Title: ABI3 (ABI gene family member 3), Homo sapiens

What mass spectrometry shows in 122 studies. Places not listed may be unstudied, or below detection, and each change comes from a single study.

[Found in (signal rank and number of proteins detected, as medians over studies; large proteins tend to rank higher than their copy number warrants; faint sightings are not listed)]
- iPSC-derived microglia  #1100 of 6500 (3 studies, 660 to 1500)
- monocyte-derived macrophages  #1100 of 5700 (3 studies, 990 to 2100)
- iPSC-derived macrophages  #1000 of 4500 (4 studies, 510 to 2100)
- spleen  #910 of 3200 (1 study)
- lung endothelial cells  #1600 of 8500 (1 study)
- kidney endothelial cells  #1600 of 8500 (1 study)
- head and neck squamous cell carcinoma tumor  #1700 of 9200 (1 study)
- CD8+ T cells  #810 of 2100 (1 study)
- Burkitt lymphoma tumor  #1300 of 4900 (1 study)
- brain endothelial cells  #1700 of 8500 (1 study)
- microglia  #1600 of 7200 (1 study)
- CD8+ CAR-T cells  #1600 of 6400 (1 study)
- EA.hy926 cells  #1700 of 7900 (2 studies, 1200 to 2300)
- B cells  #1300 of 4400 (2 studies, 1000 to 1600)
- aortic endothelial cells  #1900 of 8600 (1 study)
- brain microvascular endothelial cells  #1700 of 6500 (2 studies)
- cardiac endothelial cells  #2000 of 8400 (1 study)
- HMy2.C1R cells  #2100 of 7700 (1 study)
- liver endothelial cells  #2300 of 8400 (1 study)
- T cells  #1700 of 4200 (2 studies, 1300 to 2000)
- naive B cells  #1500 of 3300 (2 studies, 670 to 2300)
- tonsil  #1900 of 5000 (1 study)
- activated CD4+ T cells  #1500 of 3400 (1 study)
- endothelial colony forming cells  #2400 of 8300 (1 study)
- coronary artery endothelial cells  #1900 of 4700 (3 studies, 940 to 2000)
- HSB-2 cells  #1600 of 3300 (1 study)
- ALL-SIL cells  #1600 of 3300 (1 study)
- circulating osteoprogenitor cells  #1500 of 2900 (1 study)
- blood outgrowth endothelial cells  #2600 of 8300 (1 study)
- umbilical vein endothelial cells  #2200 of 5900 (3 studies, 480 to 3000)
- induced regulatory T cells  #1700 of 3500 (1 study)
- naive T cells  #2200 of 5400 (1 study)
- CD4+ T cells  #2700 of 7700 (2 studies, 1100 to 4300)
- HUVEC  #2600 of 7500 (4 studies, 1700 to 4600)
- colon  #2300 of 5600 (2 studies, 1900 to 2700)
- memory T cells  #2400 of 5500 (1 study)
- umbilical cord blood  #1500 of 2200 (1 study)
- internal thoracic artery endothelial cells  #1800 of 3000 (1 study)
- endothelial cells  #2100 of 4300 (1 study)
- CD8+ T cell clones  #1700 of 2800 (1 study)
- macrophages  #2000 of 3600 (2 studies, 1900 to 2100)
- jejunal mucosa  #2700 of 6400 (1 study)
- thymus  #1900 of 3100 (1 study)
- lung  #3300 of 8800 (3 studies, 3100 to 3600)
- ECRF24 cells  #2000 of 3300 (1 study)
- high-grade glioma  #2400 of 4600 (1 study)
- lung tumor  #3000 of 6600 (3 studies, 2100 to 3300)
- CD4+CCR6+ T cells  #2600 of 5000 (1 study)
- pleura  #2900 of 5500 (1 study)
- T2 cells  #2700 of 4700 (1 study)
- peripheral blood mononuclear cells  #3000 of 5900 (5 studies, 700 to 3500)
- Ramos cells  #3300 of 6600 (3 studies, 1400 to 3400)
- intermediate monocytes  #2600 of 4100 (1 study)
- dermal lymphatic endothelial cells  #2700 of 4600 (1 study)
- MUTZ-3 cells  #2600 of 4200 (1 study)
- colorectal tumor  #4100 of 10000 (1 study)
- SD-1 cells  #3100 of 5700 (1 study)
- breast  #3600 of 7300 (1 study)
- TEX cells  #3500 of 6800 (1 study)
- melanoma  #3300 of 6100 (2 studies, 3300 to 3400)
- THP-1 macrophages  #3200 of 5600 (2 studies, 2700 to 3700)
- liver  #3400 of 6100 (5 studies, 2500 to 4500)
- right atrium  #3100 of 5200 (1 study)
- breast tumor  #3700 of 6700 (1 study)
- jejunal enterocytes  #3600 of 6200 (1 study)
- OCI-Ly1 cells  #4100 of 7900 (1 study)
- liver sinusoidal endothelial cells  #3800 of 6800 (1 study)
- lung microvascular endothelial cells  #3200 of 4600 (1 study)
- dermal microvascular endothelial cells  #3800 of 6500 (1 study)
- OVCAR-8 cells  #3800 of 6300 (2 studies, 3700 to 3900)
- lymphoma cell lines  #4800 of 9100 (1 study)
- Jurkat cells  #4400 of 7500 (6 studies, 3500 to 6300)
- pancreatic tumor  #4600 of 8200 (2 studies, 4600 to 4700)
- bone marrow plasma cells  #4000 of 5900 (1 study)
- MOLT-4 cells  #4000 of 6100 (1 study)
- KG-1 cells  #4000 of 6000 (1 study)
- SKM-1 cells  #4100 of 6000 (1 study)
- KG-1a cells  #4100 of 6000 (1 study)
- synovial membrane  #4500 of 7000 (1 study)
- ovarian tumor  #5100 of 8100 (2 studies, 4700 to 5500)
- liver metastasis  #4800 of 7000 (1 study)
- lentoid bodies  #5300 of 8700 (1 study)
- colon goblet cells  #4700 of 6800 (1 study)
- Ewing sarcoma cells  #5000 of 7300 (1 study)
- colon organoids  #5200 of 7500 (1 study)
- NALM-6 cells  #5600 of 8100 (1 study)
- prefrontal cortex  #5800 of 8500 (1 study)

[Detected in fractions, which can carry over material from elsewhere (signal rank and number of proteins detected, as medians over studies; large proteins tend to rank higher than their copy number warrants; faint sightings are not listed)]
- Jurkat cells, extracellular vesicles  #1200 of 4600 (1 study)

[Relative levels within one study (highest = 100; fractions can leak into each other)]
- haematopoietic and lymphoid cancer cell lines 100, bone cancer cell lines 70, pleura cancer cell lines 40, soft tissue cancer cell lines 19, down to prostate cancer cell lines 10
- TALL-104 cells 100, CCRF-SB cells 58, ALL-SIL cells 50, COG-LL-356h cells 47, down to MHH-CALL-3 cells 8
- HUVEC 100, iPSC-derived endothelial cells 17

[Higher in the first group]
- human induced pluripotent stem cells 201B7 vs human dermal fibroblasts HDF1388 in culture; iPSC 201B7 vs parental dermal fibroblasts: quantified only in iPSC (n=3)
- human KOLF2.1J iPSCs differentiated into neurons in culture; day 10 of neuronal differentiation vs undifferentiated iPSCs: 2.5x (n=5)
- human KOLF2.1J iPSCs differentiated into neurons in culture; day 14 of neuronal differentiation vs undifferentiated iPSCs: 4.2x (n=5)
- human KOLF2.1J iPSCs differentiated into neurons in culture; day 21 of neuronal differentiation vs undifferentiated iPSCs: 4.6x (n=5)
- human KOLF2.1J iPSCs differentiated into neurons in culture; day 28 of neuronal differentiation vs undifferentiated iPSCs: 5.2x (n=5)
- formalin-fixed paraffin-embedded liver tissue from patients with hepatocellular carcinoma; lymphocyte-rich hepatocellular carcinoma vs adjacent normal tissue: 1.9x (n=13)
- human OCI-Ly18 diffuse large B cell lymphoma cells; DOT1L inhibitor plus EZH2 inhibitor vs DMSO: 2.1x (n=4)
- human SEM B-cell acute lymphoblastic leukemia cells carrying an auxin-inducible degron on CTCF; CTCF degradation by IAA (24 h) vs untreated: 1.4x (n=3)
- human SEM B-cell acute lymphoblastic leukemia cells carrying an auxin-inducible degron on CTCF; CTCF degradation by IAA (48 h) vs untreated: 1.7x (n=3)
- human SKOV3-IP1 ovarian cancer cells; 500 nM decitabine vs untreated: quantified only in decitabine (n=3)
- PMA-differentiated human THP-1 macrophages vs human THP-1 cells; PMA-differentiated M0 macrophages vs undifferentiated THP-1 monocytes: quantified only in M0 (n=3)
- human umbilical vein endothelial cells (HUVEC) cultured under flow or static conditions; laminar shear stress vs static: 1.6x (n=4)
- human umbilical vein endothelial cells (HUVEC) cultured under flow or static conditions; laminar vs oscillatory shear stress: 1.6x (n=4)

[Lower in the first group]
- human A1847 ovarian cancer cells; thalidomide-degrader-resistant vs parental: 1.5x (n=4)
- decellularized extracellular matrix deposited by iPSC-derived cardiac fibroblasts; pro-fibrotic conditions (no bFGF, higher seeding density) vs control (bFGF): quantified only in Control (n=3)
- in vitro polarized macrophages derived from blood monocytes of healthy donors; M1 polarization (LPS + IFN-gamma) vs M2 polarization (IL-4 + IL-13): 3.4x (n=3)
- human OCI-Ly8 diffuse large B cell lymphoma cells; EZH2 inhibitor vs DMSO: 1.7x (n=4)
- human OCI-Ly8 diffuse large B cell lymphoma cells; DOT1L inhibitor plus EZH2 inhibitor vs DMSO: 2x (n=4)

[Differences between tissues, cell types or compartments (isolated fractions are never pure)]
- archival FFPE triple-negative breast cancer tissue, laser-microdissected cellular neighborhoods; immune-enriched vs tumor-enriched cellular neighborhood: 6.3x higher (n=4)
- Homo sapiens CD4+ T cells; nucleus vs cytosol, resting cells: 2.5x lower (n=3)
- Homo sapiens CD4+ T cells; membrane/organelle fraction vs cytosol, resting cells: 2.1x lower (n=3)
- Homo sapiens; immortalized HCMEC/D3 cells vs primary HBMVEC: 2.2x lower (n=3)
- Homo sapiens; HUVECs vs iPSCs: quantified only in HUVEC (n=3)
- extracellular vesicles from conditioned medium of human Jurkat cells; 30,000 g pellet vs 10,000 g pellet: 2.2x higher (n=3)
- extracellular vesicles from conditioned medium of human Jurkat cells; 100,000 g pellet vs 10,000 g pellet: 5.5x higher (n=3)
- Homo sapiens; monocytes vs CD8+ T cells: quantified only in CD8 T cells (n=4)